**Gallus gallus XP_015143281.1 (cytoplasmic dynein 1 heavy chain 1)**

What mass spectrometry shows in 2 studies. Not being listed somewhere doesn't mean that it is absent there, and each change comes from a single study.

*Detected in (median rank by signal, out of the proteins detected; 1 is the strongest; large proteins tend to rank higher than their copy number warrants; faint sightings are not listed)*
- DF-1 cells (Gallus gallus with Infectious bursal disease virus) [no. 33 of 2900 (1 study)]
- DF-1 cells [no. 35 of 2800 (1 study)]
- egg tooth [no. 68 of 1400 (1 study)]
- upper beak epithelium [no. 150 of 1500 (1 study)]